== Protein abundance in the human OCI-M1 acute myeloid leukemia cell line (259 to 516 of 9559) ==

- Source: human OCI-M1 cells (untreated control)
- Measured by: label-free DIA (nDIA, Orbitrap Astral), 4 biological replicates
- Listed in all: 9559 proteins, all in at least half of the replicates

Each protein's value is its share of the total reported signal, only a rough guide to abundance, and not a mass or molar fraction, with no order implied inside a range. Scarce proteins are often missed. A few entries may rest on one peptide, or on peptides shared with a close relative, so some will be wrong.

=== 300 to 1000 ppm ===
- Very long-chain specific acyl-CoA dehydrogenase, mitochondrial (ACADVL)
- Acetyl-CoA acetyltransferase, cytosolic (ACAT2)
- ATP-citrate synthase (ACLY)
- Low molecular weight phosphotyrosine protein phosphatase (ACP1)
- Alpha-actinin-2 (ACTN2)
- Alcohol dehydrogenase class-3 (ADH5)
- Adenylate kinase 2, mitochondrial (AK2)
- THO complex subunit 4 (ALYREF)
- Acidic leucine-rich nuclear phosphoprotein 32 family member A (ANP32A)
- Acidic leucine-rich nuclear phosphoprotein 32 family member E (ANP32E)
- ADP-ribosylation factor 4 (ARF4)
- Rho GDP-dissociation inhibitor 1 (ARHGDIA)
- Asparagine synthetase [glutamine-hydrolyzing] (ASNS)
- Bifunctional purine biosynthesis protein ATIC (ATIC)
- ATP synthase F(1) complex subunit gamma, mitochondrial (ATP5F1C)
- ATP synthase F(0) complex subunit e, mitochondrial (ATP5ME)
- ATP synthase F(0) complex subunit g, mitochondrial (ATP5MG)
- ATP synthase peripheral stalk subunit OSCP, mitochondrial (ATP5PO)
- Flavin reductase (NADPH) (BLVRB)
- Calcyclin-binding protein (CACYBP)
- Multifunctional protein CAD (CAD)
- Calmodulin-1 (CALM1/CALM2/CALM3)
- Calmodulin-like protein 3 (CALML3)
- Cullin-associated NEDD8-dissociated protein 1 (CAND1)
- Adenylyl cyclase-associated protein 1 (CAP1)
- Calpain-1 catalytic subunit (CAPN1)
- Carbonyl reductase [NADPH] 1 (CBR1)
- Chromobox protein homolog 3 (CBX3)
- T-complex protein 1 subunit epsilon (CCT5)
- T-complex protein 1 subunit eta (CCT7)
- Cyclin-dependent kinase 1 (CDK1)
- Cyclin-dependent kinase 6 (CDK6)
- Cytosolic non-specific dipeptidase (CNDP2)
- Coatomer subunit alpha (COPA)
- Coronin-1C (CORO1C)
- Cytochrome c oxidase subunit 5A, mitochondrial (COX5A)
- Cytochrome c oxidase subunit 5B, mitochondrial (COX5B)
- Cystatin-B (CSTB)
- Cathepsin D (CTSD)
- NADH-cytochrome b5 reductase 3 (CYB5R3)
- Cytochrome c1, heme protein, mitochondrial (CYC1)
- Cytochrome c (CYCS)
- Lanosterol 14-alpha demethylase (CYP51A1)
- Aspartate--tRNA ligase, cytoplasmic (DARS1)
- D-dopachrome decarboxylase (DDT)
- Probable ATP-dependent RNA helicase DDX17 (DDX17)
- Nucleolar RNA helicase 2 (DDX21)
- Spliceosome RNA helicase DDX39B (DDX39B)
- ATP-dependent RNA helicase DDX3X (DDX3X)
- ATP-dependent RNA helicase DDX3Y (DDX3Y)
- ATP-dependent RNA helicase DDX50 (DDX50)
- Probable ATP-dependent RNA helicase DDX6 (DDX6)
- 2,4-dienoyl-CoA reductase [(3E)-enoyl-CoA-producing], mitochondrial (DECR1)
- Dihydropyrimidinase-related protein 5 (DPYSL5)
- Deoxyuridine 5'-triphosphate nucleotidohydrolase, mitochondrial (DUT)
- Enoyl-CoA hydratase, mitochondrial (ECHS1)
- Eukaryotic translation elongation factor 1 epsilon-1 (EEF1E1)
- Eukaryotic translation initiation factor 3 subunit A (EIF3A)
- Eukaryotic translation initiation factor 3 subunit C (EIF3C)
- Eukaryotic translation initiation factor 3 subunit G (EIF3G)
- Eukaryotic translation initiation factor 3 subunit I (EIF3I)
- Eukaryotic translation initiation factor 3 subunit J (EIF3J)
- Eukaryotic initiation factor 4A-III (EIF4A3)
- Eukaryotic translation initiation factor 4H (EIF4H)
- ELAV-like protein 1 (ELAVL1)
- Bifunctional glutamate/proline--tRNA ligase (EPRS1)
- Endoplasmic reticulum resident protein 29 (ERP29)
- Extended synaptotagmin-1 (ESYT1)
- Eukaryotic peptide chain release factor subunit 1 (ETF1)
- Ezrin (EZR)
- Fatty acid-binding protein 5 (FABP5)
- Phenylalanine--tRNA ligase alpha subunit (FARSA)
- Fatty acid synthase (FASN)
- Ubiquitin-like FUBI-ribosomal protein eS30 fusion protein (FAU)
- rRNA 2'-O-methyltransferase fibrillarin (FBL)
- RNA 2'-O-methyltransferase FBLL1 (FBLL1)
- Farnesyl pyrophosphate synthase (FDPS)
- Flap endonuclease 1 (FEN1)
- Fumarate hydratase, mitochondrial (FH)
- Peptidyl-prolyl cis-trans isomerase FKBP1A (FKBP1A)
- Peptidyl-prolyl cis-trans isomerase FKBP4 (FKBP4)
- Filamin-A (FLNA)
- Filamin-B (FLNB)
- Fascin (FSCN1)
- Far upstream element-binding protein 1 (FUBP1)
- RNA-binding protein FUS (FUS)
- Ras GTPase-activating protein-binding protein 1 (G3BP1)
- Glycine--tRNA ligase (GARS1)
- Trifunctional purine biosynthetic protein adenosine-3 (GART)
- Glutaredoxin-3 (GLRX3)
- Glutamate dehydrogenase 1, mitochondrial (GLUD1)
- GMP synthase [glutamine-hydrolyzing] (GMPS)
- Guanine nucleotide-binding protein G(i) subunit alpha-1 (GNAI1)
- Guanine nucleotide-binding protein G(I)/G(S)/G(T) subunit beta-2 (GNB2)
- Aspartate aminotransferase, mitochondrial (GOT2)
- General transcription factor II-I repeat domain-containing protein 2B (GTF2IRD2B)
- Histone H1.2 (H1-2)
- Trifunctional enzyme subunit beta, mitochondrial (HADHB)
- Hepatoma-derived growth factor (HDGF)
- Heterogeneous nuclear ribonucleoprotein A0 (HNRNPA0)
- Heterogeneous nuclear ribonucleoprotein A/B (HNRNPAB)
- Heterogeneous nuclear ribonucleoprotein F (HNRNPF)
- Heterogeneous nuclear ribonucleoprotein H (HNRNPH1)
- Hypoxanthine-guanine phosphoribosyltransferase (HPRT1)
- Heat shock protein beta-1 (HSPB1)
- Heat shock protein 105 kDa (HSPH1)
- Hypoxia up-regulated protein 1 (HYOU1)
- Isoleucine--tRNA ligase, cytoplasmic (IARS1)
- Isocitrate dehydrogenase [NADP], mitochondrial (IDH2)
- Interleukin enhancer-binding factor 3 (ILF3)
- Importin-5 (IPO5)
- Importin-7 (IPO7)
- KH domain-containing, RNA-binding, signal transduction-associated protein 1 (KHDRBS1)
- Far upstream element-binding protein 2 (KHSRP)
- Importin subunit beta-1 (KPNB1)
- Lysosome-associated membrane glycoprotein 1 (LAMP1)
- Lysosome-associated membrane glycoprotein 2 (LAMP2)
- Ragulator complex protein LAMTOR1 (LAMTOR1)
- Cytosol aminopeptidase (LAP3)
- Vesicular integral-membrane protein VIP36 (LMAN2)
- Prelamin-A/C (LMNA)
- Leucine-rich PPR motif-containing protein, mitochondrial (LRPPRC)
- Acyl-protein thioesterase 1 (LYPLA1)
- Core histone macro-H2A.1 (MACROH2A1)
- Methionine--tRNA ligase, cytoplasmic (MARS1)
- S-adenosylmethionine synthase isoform type-2 (MAT2A)
- Matrin-3 (MATR3)
- DNA replication licensing factor MCM2 (MCM2)
- Malate dehydrogenase, cytoplasmic (MDH1)
- Large ribosomal subunit protein bL12m (MRPL12)
- Moesin (MSN)
- Cytochrome c oxidase subunit 2 (MT-CO2)
- Myosin regulatory light chain 12B (MYL12B/MYL12A)
- Myosin regulatory light polypeptide 9 (MYL9)
- Nascent polypeptide-associated complex subunit alpha, muscle-specific form (NACA)
- Nucleosome assembly protein 1-like 1 (NAP1L1)
- Nucleosome assembly protein 1-like 4 (NAP1L4)
- Asparagine--tRNA ligase, cytoplasmic (NARS1)
- NADH dehydrogenase [ubiquinone] 1 alpha subcomplex subunit 5 (NDUFA5)
- Non-POU domain-containing octamer-binding protein (NONO)
- Puromycin-sensitive aminopeptidase (NPEPPS)
- Ornithine aminotransferase, mitochondrial (OAT)
- Obg-like ATPase 1 (OLA1)
- Polyadenylate-binding protein 4 (PABPC4)
- Platelet-activating factor acetylhydrolase IB subunit alpha2 (PAFAH1B2)
- Platelet-activating factor acetylhydrolase IB subunit alpha1 (PAFAH1B3)
- Parkinson disease protein 7 (PARK7)
- Poly [ADP-ribose] polymerase 1 (PARP1)
- Alpha-parvin (PARVA)
- 28 kDa heat- and acid-stable phosphoprotein (PDAP1)
- PDZ and LIM domain protein 1 (PDLIM1)
- Prefoldin subunit 2 (PFDN2)
- ATP-dependent 6-phosphofructokinase, platelet type (PFKP)
- Perilipin-3 (PLIN3)
- Purine nucleoside phosphorylase (PNP)
- Serine/threonine-protein phosphatase PP1-alpha catalytic subunit (PPP1CA)
- Serine/threonine-protein phosphatase 2A 65 kDa regulatory subunit A alpha isoform (PPP2R1A)
- Peroxiredoxin-2 (PRDX2)
- Peroxiredoxin-4 (PRDX4)
- Protein arginine N-methyltransferase 5 (PRMT5)
- Pre-mRNA-processing factor 19 (PRPF19)
- Phosphoserine aminotransferase (PSAT1)
- Proteasome subunit alpha type-1 (PSMA1)
- Proteasome subunit alpha type-3 (PSMA3)
- Proteasome subunit alpha type-4 (PSMA4)
- Proteasome subunit alpha type-5 (PSMA5)
- Proteasome subunit alpha type-6 (PSMA6)
- Proteasome subunit beta type-6 (PSMB6)
- 26S proteasome regulatory subunit 6A (PSMC3)
- 26S proteasome regulatory subunit 8 (PSMC5)
- 26S proteasome non-ATPase regulatory subunit 11 (PSMD11)
- 26S proteasome non-ATPase regulatory subunit 14 (PSMD14)
- Ras-related protein Rab-11B (RAB11B)
- Ras-related protein Rab-2A (RAB2A)
- UV excision repair protein RAD23 homolog B (RAD23B)
- Ran-specific GTPase-activating protein (RANBP1)
- Ras-related protein Rap-1b (RAP1B)
- Histone-binding protein RBBP4 (RBBP4)
- RNA-binding motif protein, X chromosome (RBMX)
- Protein RCC2 (RCC2)
- Transforming protein RhoA (RHOA)
- Large ribosomal subunit protein uL16 (RPL10)
- Large ribosomal subunit protein uL13 (RPL13A)
- Large ribosomal subunit protein eL15 (RPL15)
- Large ribosomal subunit protein eL28 (RPL28)
- Large ribosomal subunit protein eL29 (RPL29)
- Large ribosomal subunit protein uL3 (RPL3)
- Large ribosomal subunit protein eL30 (RPL30)
- Large ribosomal subunit protein eL39 (RPL39/RPL39P5)
- Large ribosomal subunit protein uL18 (RPL5)
- Large ribosomal subunit protein P1 (RPLP1)
- Dolichyl-diphosphooligosaccharide--protein glycosyltransferase subunit 1 (RPN1)
- Dolichyl-diphosphooligosaccharide--protein glycosyltransferase subunit 2 (RPN2)
- Small ribosomal subunit protein eS10 (RPS10)
- Small ribosomal subunit protein uS17 (RPS11)
- Small ribosomal subunit protein uS8 (RPS15A)
- Small ribosomal subunit protein eS17 (RPS17)
- Small ribosomal subunit protein eS24 (RPS24)
- Small ribosomal subunit protein eS26 (RPS26)
- Small ribosomal subunit protein eS28 (RPS28)
- Small ribosomal subunit protein uS7 (RPS5)
- Ribosomal L1 domain-containing protein 1 (RSL1D1)
- RuvB-like 2 (RUVBL2)
- Protein S100-A10 (S100A10)
- Protein S100-A4 (S100A4)
- Protein S100-A6 (S100A6)
- Small COPII coat GTPase SAR1A (SAR1A)
- Small COPII coat GTPase SAR1B (SAR1B)
- Serine--tRNA ligase, cytoplasmic (SARS1)
- Sterol carrier protein 2 (SCP2)
- Vesicle-trafficking protein SEC22b (SEC22B)
- Protein transport protein Sec61 subunit beta (SEC61B)
- SERPINE1 mRNA-binding protein 1 (SERBP1)
- Splicing factor 3A subunit 3 (SF3A3)
- Splicing factor 3B subunit 3 (SF3B3)
- SH3 domain-binding glutamic acid-rich-like protein 3 (SH3BGRL3)
- Serine hydroxymethyltransferase, mitochondrial (SHMT2)
- Neutral amino acid transporter B(0) (SLC1A5)
- Solute carrier family 25 member 3 (SLC25A3)
- Amino acid transporter heavy chain SLC3A2 (SLC3A2)
- Staphylococcal nuclease domain-containing protein 1 (SND1)
- U1 small nuclear ribonucleoprotein A (SNRPA)
- Small nuclear ribonucleoprotein Sm D1 (SNRPD1)
- Small nuclear ribonucleoprotein-associated protein N (SNRPN)
- NHP2-like protein 1 (SNU13)
- Sorcin (SRI)
- Serine/arginine-rich splicing factor 3 (SRSF3)
- Serine/arginine-rich splicing factor 7 (SRSF7)
- Signal transducer and activator of transcription 1-alpha/beta (STAT1)
- Activated RNA polymerase II transcriptional coactivator p15 (SUB1)
- Talin-1 (TLN1)
- Transmembrane emp24 domain-containing protein 9 (TMED9)
- Lamina-associated polypeptide 2, isoform alpha (TMPO)
- Transportin-1 (TNPO1)
- Mitochondrial import receptor subunit TOM40 homolog (TOMM40)
- DNA topoisomerase 1 (TOP1)
- Translationally-controlled tumor protein (TPT1)
- Transcription intermediary factor 1-beta (TRIM28)
- Tubulin alpha-4A chain (TUBA4A)
- Tubulin beta-6 chain (TUBB6)
- Splicing factor U2AF 65 kDa subunit (U2AF2)
- Ubiquitin-like modifier-activating enzyme 1 (UBA1)
- SUMO-conjugating enzyme UBC9 (UBE2I)
- Ubiquitin-conjugating enzyme E2 K (UBE2K)
- Ubiquitin-conjugating enzyme E2 L3 (UBE2L3)
- Putative ubiquitin-conjugating enzyme E2 N-like (UBE2NL)
- Ubiquitin-conjugating enzyme E2 variant 1 (UBE2V1)
- Cytochrome b-c1 complex subunit 1, mitochondrial (UQCRC1)
- Cytochrome b-c1 complex subunit 2, mitochondrial (UQCRC2)
- Ubiquitin carboxyl-terminal hydrolase 14 (USP14)
- Ubiquitin carboxyl-terminal hydrolase 5 (USP5)
- Vesicle-associated membrane protein-associated protein A (VAPA)
- Valine--tRNA ligase (VARS1)
- Synaptic vesicle membrane protein VAT-1 homolog (VAT1)
- Tryptophan--tRNA ligase, cytoplasmic (WARS1)
- WD repeat-containing protein 1 (WDR1)
- Tyrosine--tRNA ligase, cytoplasmic (YARS1)
- 14-3-3 protein gamma (YWHAG)